Zmym4 Zinc finger MYM-type protein 4 in Mus musculus [A2A791]

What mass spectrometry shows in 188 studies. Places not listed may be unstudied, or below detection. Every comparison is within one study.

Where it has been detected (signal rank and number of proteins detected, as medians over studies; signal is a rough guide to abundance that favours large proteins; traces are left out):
- nucleus pulposus [#210 of 4300 (1 study)]
- tendon [#190 of 2300 (1 study)]
- primary neurons [#680 of 9200 (1 study)]
- embryo head [#860 of 7400 (1 study)]
- MH22a cells [#800 of 6300 (1 study)]
- retinal progenitor cells [#1000 of 4700 (1 study)]
- posterior presomitic mesoderm [#1400 of 7400 (1 study)]
- somites [#1400 of 7500 (1 study)]
- anterior presomitic mesoderm [#1400 of 7500 (1 study)]
- neocortex [#1400 of 5100 (1 study)]
- head [#1500 of 5800 (1 study)]
- cortical neurons (Mus musculus with West Nile virus) [#1400 of 4800 (1 study)]
- embryo [#1600 of 5700 (1 study)]
- spinal cord stem cell cultures [#1500 of 4900 (1 study)]
- ML-1 cells [#2000 of 7000 (1 study)]
- Th17 cells [#1900 of 6000 (1 study)]
- lung tumor [#1600 of 4400 (1 study)]
- pluripotent stem cells [#2100 of 7000 (1 study)]
- inhibitory forebrain neurons [#1600 of 3800 (1 study)]
- blood progenitor cells [#2300 of 8300 (1 study)]
- E0771 cells [#2100 of 6000 (1 study)]
- B16-F10 cells [#2400 of 7400 (1 study)]
- lymph node T cells [#2400 of 7000 (1 study)]
- neural stem cells [#1900 of 4000 (3 studies, 1700 to 2400)]
- pancreatic epithelial cells [#2200 of 5400 (1 study)]
- embryonic stem cells [#2100 of 5000 (23 studies, middle half 1700 to 2600)]
- naive CD4+ T cells [#2000 of 4500 (1 study)]
- spinal cord neural stem cells [#2300 of 5400 (1 study)]
- gastruloids [#2200 of 5000 (1 study)]
- retina [#3000 of 7300 (3 studies, 1500 to 4400)]
- cortical neurons [#2600 of 5800 (6 studies, 1400 to 3700)]
- activated CD4+ T cells [#2400 of 4600 (2 studies, 2000 to 2700)]
- Th2 cells [#3000 of 7200 (2 studies, 2700 to 3200)]
- MEF cells [#2600 of 5100 (1 study)]
- dorsal root ganglion [#3400 of 8800 (2 studies, 1900 to 4900)]
- cerebellum [#2700 of 5500 (3 studies, 1400 to 3700)]
- B cells [#3000 of 7000 (2 studies, 1900 to 4200)]
- activated B cells [#3300 of 7800 (2 studies, 3200 to 3400)]
- KP-1 cells [#2300 of 3600 (1 study)]
- preMegE bone marrow progenitors [#2500 of 4200 (1 study)]
- glomeruli [#3800 of 9700 (1 study)]
- spermatogonia [#2900 of 5900 (2 studies, 2600 to 3300)]
- hepatoma cells [#3600 of 8600 (1 study)]
- NIH-3T3 cells [#3200 of 6800 (3 studies, 1800 to 3500)]
- bone marrow-derived macrophages [#3400 of 7800 (1 study)]
- colon [#3700 of 8800 (1 study)]
- mIMCD-3 cells [#2800 of 5100 (2 studies, 2600 to 2900)]
- pancreatic cancer cells [#3300 of 7100 (1 study)]
- activated splenocytes [#2800 of 5000 (1 study)]
- forebrain excitatory neurons [#2700 of 4700 (1 study)]
- CD4+ T cells [#3400 of 7200 (4 studies, 2800 to 4100)]
- round spermatids [#3200 of 6100 (2 studies, 2800 to 3500)]
- MutuDC cells [#3200 of 6400 (1 study)]
- muscle stem cells [#3300 of 6900 (1 study)]
- neuroblastoma tumor [#3700 of 8200 (2 studies, 3300 to 4100)]
- fibroblasts [#3600 of 7900 (1 study)]
- T cells [#3400 of 6800 (2 studies, 2600 to 4300)]
- primary myoblasts [#2700 of 4100 (1 study)]
- bone marrow inflammatory monocytes [#3500 of 6700 (1 study)]
- IMG microglial cells [#3900 of 8100 (1 study)]
- forebrain [#3800 of 7600 (1 study)]
- microglia [#3700 of 7200 (4 studies, 3500 to 4700)]
- astrocytes [#3600 of 6800 (2 studies, 3400 to 3900)]
- MIN6 cells [#4000 of 8300 (1 study)]
- preCFU-E bone marrow progenitors [#3000 of 4400 (1 study)]
- Neuro-2a cells [#3800 of 7200 (2 studies, 3400 to 4300)]
- spermatocytes [#3700 of 7000 (1 study)]
- Ba/F3 cells [#3300 of 5300 (2 studies, 3100 to 3500)]
- neural retina [#3600 of 6200 (2 studies, 3400 to 3800)]
- liver [#3700 of 6500 (3 studies, 2200 to 5600)]
- thymus [#4200 of 8000 (1 study)]
- CGR8 cells [#3600 of 6000 (1 study)]
- ovary [#3900 of 6900 (2 studies, 3700 to 4100)]
- glomerulus [#4100 of 7200 (2 studies, 3400 to 4800)]
- mini-oocytes [#3800 of 6000 (1 study)]
- NSC-34 cells [#3900 of 6300 (1 study)]
- striatum [#4300 of 7800 (3 studies, 3100 to 4600)]
- embryonic cerebral cortex [#3800 of 6200 (2 studies, 3300 to 4400)]
- kidney [#4400 of 8200 (3 studies, 3400 to 5500)]
- embryonic fibroblasts [#4100 of 6900 (10 studies, middle half 3200 to 4400)]
- cardiac outflow tract [#3900 of 6200 (1 study)]
- immortalized bone marrow-derived macrophages [#3900 of 6300 (1 study)]
- podocytes [#4300 of 7400 (1 study)]
- lung [#4800 of 9100 (2 studies, 4500 to 5000)]
- CD8+ T cells [#4200 of 7100 (7 studies, 3300 to 4600)]
- BMA3.1A7 cells [#3800 of 5500 (1 study)]
- cerebral cortex [#4500 of 7500 (2 studies, 3700 to 5200)]
- colon epithelial cells [#4600 of 7700 (1 study)]
- J774A.1 cells [#4100 of 5900 (1 study)]
- N9 microglia [#4200 of 6300 (1 study)]
- brain [#4800 of 7800 (5 studies, 4400 to 5200)]
- hematopoietic progenitor cells [#4400 of 6600 (1 study)]
- spleen [#4600 of 6800 (2 studies, 4100 to 5200)]
- spinal cord macrophages [#5200 of 8400 (1 study)]
- testis [#5200 of 8600 (3 studies, 2000 to 5200)]
- kidney glomerulus [#5300 of 8800 (1 study)]
- brain endothelial cells [#5100 of 7200 (1 study)]
- pancreatic islets [#5500 of 8500 (2 studies, 5300 to 5800)]
- thalamus [#5800 of 8800 (1 study)]

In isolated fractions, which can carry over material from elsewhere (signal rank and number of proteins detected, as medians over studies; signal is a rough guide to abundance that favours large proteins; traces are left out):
- embryonic stem cells, mitotic chromosomes [#390 of 3100 (1 study)]
- early differentiated embryonic stem cells, chromatin [#470 of 4200 (1 study)]
- forebrain excitatory neurons, nucleus [#350 of 2100 (1 study)]
- pluripotent stem cells, chromatin [#580 of 5600 (1 study)]
- epiblast stem cells, chromatin [#560 of 4000 (1 study)]
- embryonic stem cells, chromatin [#570 of 3500 (5 studies, 340 to 720)]
- embryonic stem cells, nuclear extract [#620 of 3800 (1 study)]
- brain, pericentric heterochromatin [#550 of 2800 (1 study)]
- embryonic stem cells, nucleus [#1400 of 6700 (1 study)]

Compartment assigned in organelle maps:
- nucleus, including nuclear pore complex [cortical neurons]
- chromatin [E14TG2a cells]

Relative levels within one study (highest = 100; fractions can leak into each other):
- blastocyst 100, 8-cell embryo 91, morula 54, MII oocytes 31
- microglia 100, BV-2 cells 16, cultured microglia 4
- fractions of neural stem cells: nucleus 100, whole 30, cytosol 10

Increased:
- anti-CD40 + IL-4 (40 h) vs naive — B cells purified from lymph nodes of adult C57BL/6 mice — 1.8x (n=3)
- anti-IgM + anti-CD40 + IL-4 (40 h) vs naive — B cells purified from lymph nodes of adult C57BL/6 mice — 1.6x (n=3)
- anti-IgM + IL-4 (40 h) vs naive — B cells purified from lymph nodes of adult C57BL/6 mice — 1.9x (n=3)
- 2i + LIF medium vs serum + LIF medium — chromatin purified by SPACE from 46C mouse embryonic stem cells — 1.6x (n=2)
- Pam3CSK4 priming then transfected Kdo2-lipid A vs untreated — immortalized bone-marrow-derived macrophages from mice — quantified only in Primed + Kdo2 (n=3)
- increased flexion loading (Ca3-6) vs normal loading (Ca6-9), in Sdc4 knockout mice — nucleus pulposus tissue from caudal intervertebral discs of mice — 2.3x (n=3)
- round spermatids vs late diplotene spermatocytes — sorted male germ cells from mouse testis — 2.7x (n=3)

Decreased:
- Compound 27 Elovl1 inhibitor (5 days) vs vehicle — cytoplasmic fraction of bone marrow cells from INR leukemic mice co-cultured with bone marrow endothelial cells — 1.8x (n=3)
- Pex2 knockout vs control — cerebellum of 10-day-old mice — 1.6x (n=5)
- C. rodentium-attached vs non-attached cells, wild-type infection at 6 dpi — EpCAM+ colonic epithelial cells sorted from distal colon of C57BL/6 mice — 1.4x (n=3)
- day 4 neutrophils vs day 0 progenitors, control cells — neutrophils differentiated from mouse Hoxb8 cells for 4 days vs mouse Hoxb8 cell-derived progenitors, before differentiation — 1.9x (n=3)
- ethanol vs untreated, in wild-type cells — mouse kidney medullary (KM) cells — quantified only in WT untreated (n=3)
- Slc33a1 knockout with empty vector vs Slc33a1 cDNA add-back — Slc33a1 knockout KPK mouse lung cancer cells — 1.4x (n=3)
- cisplatin-treated alveolar lesions vs vehicle-treated central lesions — microdissected small cell lung cancer tumor areas from formalin-fixed lungs of RPF genetically engineered mice — 6.1x (n=3)
- IgE and IL-4 vs untreated — cultured primary mouse mast cells — 1.6x (n=4)
- IgE, IL-4 and IL-33 vs untreated — cultured primary mouse mast cells — 1.5x (n=4)
- osmotic stress (sucrose 450 mosm/L, 24 h) vs control medium, both Bpgm knockdown — mouse embryonic fibroblast (MEF) cells — 1.5x (n=5)
- Mov10l1 conditional knockout vs littermate control — testes of adult mice — quantified only in Control (n=5)

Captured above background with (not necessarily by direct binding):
- HA-IKZF1 wild-type pull-down vs control cells pull-down — anti-HA pull-downs from mouse B3 pre-B cells — 61x (n=3)
- anti-MYT1L pull-down vs IgG control, in wild-type mice — immunoprecipitates from brain hemispheres of newborn (P0) mice — 4.5x (n=3)
- anti-MYT1L pull-down vs IgG control, in heterozygous Myt1l mutant mice — immunoprecipitates from brain hemispheres of newborn (P0) mice — 5.6x (n=3)
- anti-MYT1L pull-down vs IgG control, in homozygous Myt1l mutant mice — immunoprecipitates from brain hemispheres of newborn (P0) mice — 3.7x (n=3)
- MECP2 BioID pull-down vs luciferase BioID control — BioID streptavidin pull-downs from cultured mouse cortical neurons — 2.3x (n=3)
- Mta3-FLAG pull-down vs untagged control pull-down, both after Mbd3 deletion — anti-FLAG pull-downs from nuclear extracts of mouse E14 embryonic stem cells — quantified only in Mta3 bait Mbd3 deleted (n=3, technical repeats)
- flow-sorted mitotic chromosomes vs mitotic lysate pellet — mitotic lysate pellet of metaphase-arrested mouse E14Tg2a embryonic stem cells — 5.2x (n=3)
- BirA*-LSD1 pull-down vs BirA*-NLS, before retinoic acid — streptavidin pull-downs from mouse embryonic stem cells stably expressing BirA* fusion proteins — 6.3x (n=4)
- BirA*-LSD1 pull-down vs BirA*-NLS, retinoic acid for 24 h — streptavidin pull-downs from mouse embryonic stem cells stably expressing BirA* fusion proteins — 7.9x (n=4)
- BirA*-LSD1 pull-down vs BirA*-NLS, retinoic acid for 66 h — streptavidin pull-downs from mouse embryonic stem cells stably expressing BirA* fusion proteins — 5.7x (n=4)
- H3K9me3-targeted ProtA-Turbo vs IgG-targeted control, in Suv39h wild-type cells — streptavidin pull-downs after antibody-targeted ProtA-Turbo biotinylation in mouse embryonic stem cells — 4x (n=2)
- H3K9me3-targeted ProtA-Turbo vs IgG-targeted control, in Suv39h1/2 double knockout cells — streptavidin pull-downs after antibody-targeted ProtA-Turbo biotinylation in mouse embryonic stem cells — 2.8x (n=3)
- ADNP-Avi-3xFLAG pull-down vs untagged control — streptavidin pull-downs from mouse embryonic stem cells — quantified only in ADNP bait (n=3)
- TELS1-V5-GFP induced pull-down vs uninduced control pull-down — GFP-trap pull-downs from mouse embryonic stem cells carrying inducible TELS1-V5-GFP — quantified only in TELS1 induced (n=2)
- POLE3-TurboID pull-down vs control — streptavidin pull-downs of biotinylated proteins from S-phase synchronized mouse NIH3T3 cells — 9.5x (n=2)
- Foxl2 ChIP-SICAP vs no-antibody control — ovaries of adult mice, chromatin pull-downs — quantified only in Foxl2 ChIP (n=2)

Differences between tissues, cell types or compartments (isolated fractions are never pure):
- pericentric heterochromatin vs whole nuclei, brain — Mus musculus brain — 42x higher (n=3)
- cerebellum vs frontal cortex — Mus musculus — 1.5x higher (n=8)
- nuclear extract vs cytosolic fraction — fractions of E14 mouse embryonic stem cells — quantified only in Nuclear extract (n=2)
- nucleus vs whole cell input — mouse neural stem cells — 3.4x higher (n=4)
- nucleus vs cytosol — mouse neural stem cells — 9.9x higher (n=4)

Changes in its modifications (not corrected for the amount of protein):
- S1065 phosphorylation (A2A791): etoposide (0.5 µM, 4 h) vs untreated — mouse embryonic stem cells grown in SILAC medium — 3.4x higher (n=2)
- S1065 and/or S1069 phosphorylation (A2A791): JAK2 V617F vs wild-type JAK2, both untreated — mouse Ba/F3 pro-B cells expressing JAK2 — quantified only in V617F untreated (n=4)
- S1072 phosphorylation (A2A791): JAK2 V617F vs wild-type JAK2, both untreated — mouse Ba/F3 pro-B cells expressing JAK2 — quantified only in V617F untreated (n=4)
- S1182 phosphorylation (A2A791): EPO vs untreated, wild-type JAK2 — mouse Ba/F3 pro-B cells expressing JAK2 — 5.5x higher (n=4)
- S1182 phosphorylation (A2A791): ruxolitinib and EPO vs EPO alone, wild-type JAK2 — mouse Ba/F3 pro-B cells expressing JAK2 — 10x lower (n=4)
- S121 phosphorylation (A2A791): JAK2 V617F vs wild-type JAK2, both untreated — mouse Ba/F3 pro-B cells expressing JAK2 — 3.5x higher (n=4)
- S121 phosphorylation (A2A791): Ybx1 shRNA knockdown vs non-targeting shRNA — mouse Ba/F3 pro-B cells expressing JAK2 V617F — 1.6x higher (n=4)
- S161 phosphorylation (A2A791): day 3 vs day 1 after plating, Erk1 R84H — mouse NIH3T3 cell clones stably expressing human Erk1 — 5x lower (n=3)
- S161 phosphorylation (A2A791): BVD-523 vs no inhibitor, Erk1 R84S, day 3 — mouse NIH3T3 cell clones stably expressing human Erk1 — 4.8x lower (n=3)